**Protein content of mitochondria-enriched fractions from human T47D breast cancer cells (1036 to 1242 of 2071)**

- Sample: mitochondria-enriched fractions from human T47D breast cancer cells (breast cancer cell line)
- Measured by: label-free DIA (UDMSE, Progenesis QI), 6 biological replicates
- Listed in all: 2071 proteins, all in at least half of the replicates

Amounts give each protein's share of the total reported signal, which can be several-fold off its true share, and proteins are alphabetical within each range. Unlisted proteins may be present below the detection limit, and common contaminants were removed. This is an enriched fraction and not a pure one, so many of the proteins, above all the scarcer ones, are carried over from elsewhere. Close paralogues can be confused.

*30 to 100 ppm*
- ABCA2 (ATP-binding cassette sub-family A member 2): annotated in: endosome membrane and lysosome
- ABHD11 (sn-1-specific diacylglycerol lipase ABHD11): annotated in: mitochondrion
- ACE (Angiotensin-converting enzyme): annotated in: cell membrane and cytoplasm
- ACSF3 (Malonate--CoA ligase ACSF3, mitochondrial): annotated in: mitochondrion
- ACTR2 (Actin-related protein 2): annotated in: cytoplasm and cytoskeleton
- ADGRL2 (Adhesion G protein-coupled receptor L2): annotated in: postsynaptic cell membrane
- AHI1 (Jouberin): annotated in: cytoplasm and cytoskeleton
- AHNAK (Neuroblast differentiation-associated protein AHNAK): annotated in: nucleus
- AK9 (Adenylate kinase 9): annotated in: cytoplasm and nucleus
- AKAP9 (A-kinase anchor protein 9): annotated in: Golgi and cytoplasm
- ANGPTL3 (Angiopoietin-related protein 3): annotated in: secreted and cell projection
- APP (Amyloid-beta precursor protein): annotated in: cell membrane and membrane
- ARFGEF1 (Brefeldin A-inhibited guanine nucleotide-exchange protein 1): annotated in: cytoplasm and perinuclear region
- ASXL2 (Putative Polycomb group protein ASXL2): annotated in: nucleus
- ATP11C (Phospholipid-transporting ATPase IG): annotated in: cell membrane and endoplasmic reticulum
- ATP4A (Potassium-transporting ATPase alpha chain 1): annotated in: apical cell membrane
- BAG6 (Large proline-rich protein BAG6): annotated in: cytoplasm and cytosol
- BASP1 (Brain acid soluble protein 1): annotated in: cell membrane and cell projection
- BICDL2 (BICD family-like cargo adapter 2)
- BLM (RecQ-like DNA helicase BLM): annotated in: nucleus
- BLTP1 (Bridge-like lipid transfer protein family member 1): annotated in: cell membrane and endoplasmic reticulum
- C11orf16 (Uncharacterized protein C11orf16)
- CAMSAP2 (Calmodulin-regulated spectrin-associated protein 2): annotated in: cytoplasm and cytoskeleton
- CASS4 (Cas scaffolding protein family member 4): annotated in: cytoplasm and cytoskeleton
- CASZ1 (Zinc finger protein castor homolog 1): annotated in: nucleus
- CC2D2A (Coiled-coil and C2 domain-containing protein 2A): annotated in: cytoplasm and cytoskeleton
- CCDC170 (Coiled-coil domain-containing protein 170): annotated in: Golgi
- CCDC18 (Coiled-coil domain-containing protein 18): annotated in: cytoplasm and cytoskeleton
- CCDC39 (Coiled-coil domain-containing protein 39): annotated in: cytoplasm and cytoskeleton
- CCP110 (Centriolar coiled-coil protein of 110 kDa): annotated in: cytoplasm and cytoskeleton
- CELSR1 (Cadherin EGF LAG seven-pass G-type receptor 1): annotated in: cell membrane
- CHD3 (Chromodomain-helicase-DNA-binding protein 3): annotated in: nucleus and pml body
- CHP1 (Calcineurin B homologous protein 1): annotated in: nucleus and cytoplasm
- CLASP1 (CLIP-associating protein 1): annotated in: cytoplasm and cytoskeleton
- CLIP1 (CAP-Gly domain-containing linker protein 1): annotated in: cytoplasm and cytoskeleton
- CLTCL1 (Clathrin heavy chain 2): annotated in: cytoplasmic vesicle membrane and membrane
- CNTN4 (Contactin-4): annotated in: cell membrane and secreted
- CNTNAP4 (Contactin-associated protein-like 4): annotated in: presynaptic cell membrane
- COL11A2 (Collagen alpha-2(XI) chain): annotated in: secreted and extracellular space
- COLEC12 (Collectin-12): annotated in: membrane
- COX5A (Cytochrome c oxidase subunit 5A, mitochondrial): annotated in: mitochondrion
- COX7A2 (Cytochrome c oxidase subunit 7A2, mitochondrial): annotated in: mitochondrion
- CUL7 (Cullin-7): annotated in: cytoplasm and cytoskeleton
- CYFIP1 (Cytoplasmic FMR1-interacting protein 1): annotated in: cytoplasm and perinuclear region
- DDRGK1 (DDRGK domain-containing protein 1): annotated in: endoplasmic reticulum
- DENR (Density-regulated protein): annotated in: cytoplasm
- DEPDC5 (GATOR1 complex protein DEPDC5): annotated in: lysosome and cytoplasm
- DGKI (Diacylglycerol kinase iota): annotated in: cell projection and axon
- DHCR7 (7-dehydrocholesterol reductase): annotated in: endoplasmic reticulum
- DHODH (Dihydroorotate dehydrogenase (quinone), mitochondrial): annotated in: mitochondrion
- DHRS7 (Dehydrogenase/reductase SDR family member 7): annotated in: endoplasmic reticulum
- DHX38 (Pre-mRNA-splicing factor ATP-dependent RNA helicase PRP16): annotated in: nucleus
- DIS3L2 (DIS3-like exonuclease 2): annotated in: cytoplasm and p-body
- DLD (Dihydrolipoyl dehydrogenase, mitochondrial): annotated in: mitochondrion and nucleus
- DLEC1 (Deleted in lung and esophageal cancer protein 1): annotated in: cytoplasm
- DNAH9 (Dynein axonemal heavy chain 9): annotated in: cytoplasm and cytoskeleton
- DNAJC9 (DnaJ homolog subfamily C member 9): annotated in: nucleus and cytoplasm
- DPP10 (Inactive dipeptidyl peptidase 10): annotated in: cell membrane
- DSCAM (Cell adhesion molecule DSCAM): annotated in: secreted and cell membrane
- DSEL (Dermatan-sulfate epimerase-like protein): annotated in: membrane
- EDEM3 (ER degradation-enhancing alpha-mannosidase-like protein 3): annotated in: endoplasmic reticulum
- EFCAB2 (Dynein regulatory complex protein 8): annotated in: cytoplasm and cytoskeleton
- EHD4 (EH domain-containing protein 4): annotated in: early endosome membrane and recycling endosome membrane
- EMD (Emerin): annotated in: nucleus
- EMSY (BRCA2-interacting transcriptional repressor EMSY): annotated in: nucleus
- EPHA6 (Ephrin type-A receptor 6): annotated in: membrane
- ERAL1 (GTPase Era, mitochondrial): annotated in: mitochondrion
- EZR (Ezrin): annotated in: apical cell membrane and cell projection
- FAM135B (Protein FAM135B)
- FAM76A (Protein FAM76A)
- FAM83C (Protein FAM83C): annotated in: cytoplasm
- FAM98C (Protein FAM98C)
- FARP1 (FERM, ARHGEF and pleckstrin domain-containing protein 1): annotated in: cell membrane and synapse
- FAU (Ubiquitin-like FUBI-ribosomal protein eS30 fusion protein): annotated in: cytoplasm and nucleus
- FEN1 (Flap endonuclease 1): annotated in: nucleus and nucleolus
- FHAD1 (Forkhead-associated domain-containing protein 1): annotated in: cell projection and cilium
- GGCX (Vitamin K-dependent gamma-carboxylase): annotated in: endoplasmic reticulum
- GLS (Glutaminase kidney isoform, mitochondrial): annotated in: mitochondrion and cytoplasm
- GNAI3 (Guanine nucleotide-binding protein G(i) subunit alpha-3): annotated in: cytoplasm and cell membrane
- GNG12 (Guanine nucleotide-binding protein G(I)/G(S)/G(O) subunit gamma-12): annotated in: cell membrane
- GPRASP1 (G-protein coupled receptor-associated sorting protein 1): annotated in: cytoplasm
- GRHL2 (Grainyhead-like protein 2 homolog): annotated in: nucleus and membrane
- GRIN2A (Glutamate receptor ionotropic, NMDA 2A): annotated in: cell projection and dendritic spine
- GSAP (Gamma-secretase-activating protein): annotated in: Golgi
- HCN1 (Potassium/sodium hyperpolarization-activated cyclic nucleotide-gated channel 1): annotated in: cell membrane
- HEATR5B (HEAT repeat-containing protein 5B): annotated in: cytoplasm and perinuclear region
- HECW2 (E3 ubiquitin-protein ligase HECW2): annotated in: cytoplasm and cytoskeleton
- HIP1R (Huntingtin-interacting protein 1-related protein): annotated in: cytoplasm and perinuclear region
- HNRNPA1L2 (Heterogeneous nuclear ribonucleoprotein A1-like 2): annotated in: nucleus and cytoplasm
- HSD17B1 (17-beta-hydroxysteroid dehydrogenase type 1): annotated in: cytoplasm
- IDH1 (Isocitrate dehydrogenase [NADP] cytoplasmic): annotated in: cytoplasm and cytosol
- IFT122 (Intraflagellar transport protein 122 homolog): annotated in: cell projection and cilium
- IFT140 (Intraflagellar transport protein 140 homolog): annotated in: cytoplasm and cytoskeleton
- ITPR3 (Inositol 1,4,5-trisphosphate-gated calcium channel ITPR3): annotated in: endoplasmic reticulum and cytoplasmic vesicle
- KDM2B (Lysine-specific demethylase 2B): annotated in: nucleus and nucleolus
- KIF26B (Kinesin-like protein KIF26B): annotated in: cytoplasm and cytoskeleton
- KIF7 (Kinesin-like protein KIF7): annotated in: cell projection and cilium
- LAMA4 (Laminin subunit alpha-4): annotated in: secreted and extracellular space
- LARP1 (La-related protein 1): annotated in: cytoplasm and cytoplasmic granule
- LDLR (Low-density lipoprotein receptor): annotated in: cell membrane and membrane
- LRP1B (Low-density lipoprotein receptor-related protein 1B): annotated in: membrane
- LRRC53 (Leucine-rich repeat-containing protein 53): annotated in: membrane
- LRRCC1 (Leucine-rich repeat and coiled-coil domain-containing protein 1): annotated in: cytoplasm and cytoskeleton
- MADD (MAP kinase-activating death domain protein): annotated in: cell membrane and cytoplasm
- MAP3K15 (Mitogen-activated protein kinase kinase kinase 15)
- MAP3K4 (Mitogen-activated protein kinase kinase kinase 4): annotated in: cytoplasm and perinuclear region
- MAP6 (Microtubule-associated protein 6): annotated in: cytoplasm and cytoskeleton
- MGA (MAX gene-associated protein): annotated in: nucleus
- MICAL3 ([F-actin]-monooxygenase MICAL3): annotated in: cytoplasm and cell cortex
- MMP24 (Matrix metalloproteinase-24): annotated in: cell membrane and Golgi
- MT-ND5 (NADH-ubiquinone oxidoreductase chain 5): annotated in: mitochondrion
- MYO7A (Unconventional myosin-VIIa): annotated in: cytoplasm and cell cortex
- MYO9B (Unconventional myosin-IXb): annotated in: cytoplasm and cell cortex
- MYPN (Myopalladin): annotated in: cytoplasm and nucleus
- NBAS (NBAS subunit of NRZ tethering complex): annotated in: cytoplasm and endoplasmic reticulum
- NCOR2 (Nuclear receptor corepressor 2): annotated in: nucleus
- NDUFB10 (NADH dehydrogenase [ubiquinone] 1 beta subcomplex subunit 10): annotated in: mitochondrion
- NDUFS7 (NADH dehydrogenase [ubiquinone] iron-sulfur protein 7, mitochondrial): annotated in: mitochondrion
- NEBL (Nebulette): annotated in: cytoplasm
- NLRC3 (NLR family CARD domain-containing protein 3): annotated in: cytoplasm
- NME2/NME2P1 (Nucleoside diphosphate kinase B): annotated in: cytoplasm and cell projection
- NRXN2 (Neurexin-2): annotated in: presynaptic cell membrane
- NSD1 (Histone-lysine N-methyltransferase, H3 lysine-36 specific): annotated in: nucleus and chromosome
- NUP205 (Nuclear pore complex protein Nup205): annotated in: nucleus and nuclear pore complex
- NWD1 (NACHT domain- and WD repeat-containing protein 1): annotated in: cytoplasm and cytosol
- OCIAD1 (OCIA domain-containing protein 1): annotated in: endosome
- ODAD1 (Outer dynein arm-docking complex subunit 1): annotated in: cytoplasm and cytoskeleton
- PACSIN3 (Protein kinase C and casein kinase substrate in neurons protein 3): annotated in: cytoplasm and cell membrane
- PAK2 (Serine/threonine-protein kinase PAK 2): annotated in: cytoplasm and nucleus
- PCDH15 (Protocadherin-15): annotated in: cell membrane and secreted
- PCDHGB7/PCDHGA8 (Protocadherin gamma-B7): annotated in: cell membrane
- PCK1 (Phosphoenolpyruvate carboxykinase, cytosolic [GTP]): annotated in: cytoplasm and cytosol
- PCNX2 (Pecanex-like protein 2): annotated in: membrane
- PDHA1 (Pyruvate dehydrogenase E1 component subunit alpha, somatic form, mitochondrial): annotated in: mitochondrion
- PDLIM2 (PDZ and LIM domain protein 2): annotated in: cytoplasm and nucleus
- PIK3C2A (Phosphatidylinositol 4-phosphate 3-kinase C2 domain-containing subunit alpha): annotated in: cell membrane and cytoplasmic vesicle
- PIK3R3 (Phosphatidylinositol 3-kinase regulatory subunit gamma)
- PITRM1 (Presequence protease, mitochondrial): annotated in: mitochondrion
- PIWIL1 (Piwi-like protein 1): annotated in: cytoplasm
- PLD1 (Phospholipase D1): annotated in: cytoplasm and perinuclear region
- PLIN5 (Perilipin-5): annotated in: lipid droplet and cytoplasm
- PLXDC1 (Plexin domain-containing protein 1): annotated in: secreted and cell membrane
- PPFIA4 (Liprin-alpha-4): annotated in: cytoplasm and cell surface
- PPP1R12A (Protein phosphatase 1 regulatory subunit 12A): annotated in: cytoplasm and cytoskeleton
- PRDX2 (Peroxiredoxin-2): annotated in: cytoplasm
- PRKCSH (Glucosidase 2 subunit beta): annotated in: endoplasmic reticulum
- PRTG (Protogenin): annotated in: membrane
- PSMD3 (26S proteasome non-ATPase regulatory subunit 3)
- PTPRN2 (Receptor-type tyrosine-protein phosphatase N2): annotated in: cytoplasmic vesicle and secretory vesicle membrane
- PYCR1 (Pyrroline-5-carboxylate reductase 1, mitochondrial): annotated in: mitochondrion
- RAB5A (Ras-related protein Rab-5A): annotated in: cell membrane and early endosome membrane
- RBBP7 (Histone-binding protein RBBP7): annotated in: nucleus
- RDX (Radixin): annotated in: cell membrane and cytoplasm
- RFX4 (Transcription factor RFX4): annotated in: nucleus
- RNF19A (E3 ubiquitin-protein ligase RNF19A): annotated in: membrane and cytoplasm
- ROBO3 (Roundabout homolog 3): annotated in: membrane
- RPL8 (Large ribosomal subunit protein uL2): annotated in: cytoplasm
- RPS19 (Small ribosomal subunit protein eS19): annotated in: cytoplasm and nucleus
- RPS6 (Small ribosomal subunit protein eS6): annotated in: cytoplasm and nucleus
- RSAD1 (Radical S-adenosyl methionine domain-containing protein 1, mitochondrial): annotated in: mitochondrion
- SEPTIN10 (Septin-10): annotated in: cytoplasm and cytoskeleton
- SETD2 (Histone-lysine N-methyltransferase SETD2): annotated in: nucleus and chromosome
- SETD3 (Actin-histidine N-methyltransferase): annotated in: cytoplasm and nucleus
- SGO2 (Shugoshin 2): annotated in: nucleus and chromosome
- SHKBP1 (SH3KBP1-binding protein 1): annotated in: lysosome
- SKIDA1 (SKI/DACH domain-containing protein 1)
- SLC1A5 (Neutral amino acid transporter B(0)): annotated in: cell membrane and melanosome
- SLIT1 (Slit homolog 1 protein): annotated in: secreted
- SMARCA5 (SWI/SNF-related matrix-associated actin-dependent regulator of chromatin subfamily A member 5): annotated in: nucleus and chromosome
- SNRNP70 (U1 small nuclear ribonucleoprotein 70 kDa): annotated in: nucleus and nucleoplasm
- SORCS2 (VPS10 domain-containing receptor SorCS2): annotated in: cell membrane and cell projection
- SPAG1 (Sperm-associated antigen 1): annotated in: cytoplasm and dynein axonemal particle
- SPIRE1 (Protein spire homolog 1): annotated in: cytoplasm and cytoskeleton
- SRRM2 (Serine/arginine repetitive matrix protein 2): annotated in: nucleus
- SSR1 (Translocon-associated protein subunit alpha): annotated in: endoplasmic reticulum
- ST8SIA3 (Alpha-N-acetylneuraminate alpha-2,8-sialyltransferase ST8SIA3): annotated in: Golgi
- TARS1 (Threonine--tRNA ligase 1, cytoplasmic): annotated in: cytoplasm
- TCF20 (Transcription factor 20): annotated in: nucleus
- THOC2 (THO complex subunit 2): annotated in: nucleus and cytoplasm
- THRAP3 (Thyroid hormone receptor-associated protein 3): annotated in: nucleus and nucleoplasm
- TIMM44 (Mitochondrial import inner membrane translocase subunit TIM44): annotated in: mitochondrion
- TMCC1 (Transmembrane and coiled-coil domains protein 1): annotated in: endoplasmic reticulum
- TMEM109 (Voltage-gated monoatomic cation channel TMEM109): annotated in: nucleus and endoplasmic reticulum
- TMEM131L (Transmembrane protein 131-like): annotated in: cell membrane and cytoplasm
- TMF1 (TATA element modulatory factor): annotated in: cytoplasm and nucleus
- TNFAIP3 (Tumor necrosis factor alpha-induced protein 3): annotated in: cytoplasm and nucleus
- TOP2B (DNA topoisomerase 2-beta): annotated in: nucleus and nucleolus
- TRIM24 (Transcription intermediary factor 1-alpha): annotated in: nucleus and cytoplasm
- TRIO (Triple functional domain protein): annotated in: cytoplasm and cell projection
- TRPC4AP (Short transient receptor potential channel 4-associated protein): annotated in: cytoplasm and perinuclear region
- TRRAP (Transformation/transcription domain-associated protein): annotated in: nucleus
- TTC7A (Tetratricopeptide repeat protein 7A): annotated in: cytoplasm and cell membrane
- UBE2NL (Putative ubiquitin-conjugating enzyme E2 N-like)
- UBR5 (E3 ubiquitin-protein ligase UBR5): annotated in: nucleus and cytoplasm
- UNC5C (Netrin receptor UNC5C): annotated in: cell membrane and cell surface
- USP28 (Ubiquitin carboxyl-terminal hydrolase 28): annotated in: nucleus and nucleoplasm
- USP31 (Ubiquitin carboxyl-terminal hydrolase 31)
- USP37 (Ubiquitin carboxyl-terminal hydrolase 37): annotated in: nucleus and chromosome
- USP43 (Ubiquitin carboxyl-terminal hydrolase 43)
- UVRAG (UV radiation resistance-associated gene protein): annotated in: late endosome and lysosome
- VASP (Vasodilator-stimulated phosphoprotein): annotated in: cytoplasm and cytoskeleton
- VPS45 (Vacuolar protein sorting-associated protein 45): annotated in: Golgi and endosome membrane
- WDPCP (WD repeat-containing and planar cell polarity effector protein fritz homolog): annotated in: cell membrane and cytoplasm
- WDR87 (WD repeat-containing protein 87)
- WWC3 (Protein WWC3): annotated in: cytoplasm and cytosol
- ZC3H18 (Zinc finger CCCH domain-containing protein 18): annotated in: nucleus
- ZNF302 (Zinc finger protein 302): annotated in: nucleus